Polar metabolites in mouse astrocytes after 6 h of IL-1α versus vehicle

Primary astrocytes from the cortex and hippocampus of newborn mice were exposed to 3 ng/mL interleukin-1α for 6 hours, or to DMSO vehicle. IL-1α is a pro-inflammatory cytokine that activates NF-κB signalling and can drive astrocytes toward a reactive state. Polar metabolites were measured by hydrophilic interaction LC-MS.

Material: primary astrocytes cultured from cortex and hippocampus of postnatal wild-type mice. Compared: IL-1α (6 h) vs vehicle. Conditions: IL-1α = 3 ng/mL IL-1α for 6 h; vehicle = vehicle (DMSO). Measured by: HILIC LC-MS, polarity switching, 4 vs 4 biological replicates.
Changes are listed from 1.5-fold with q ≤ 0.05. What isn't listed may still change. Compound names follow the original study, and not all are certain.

Of 161 compounds tested, 1 was higher and none lower in “IL-1α” than in “vehicle”.

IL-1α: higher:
  UDP-glucuronic acid: 1.5×, 4/4 agree

At this short time point few metabolites passed the test. UDP-glucuronic acid, the activated sugar used for glucuronidation and for building glycosaminoglycans such as hyaluronan, rose about 1.5-fold.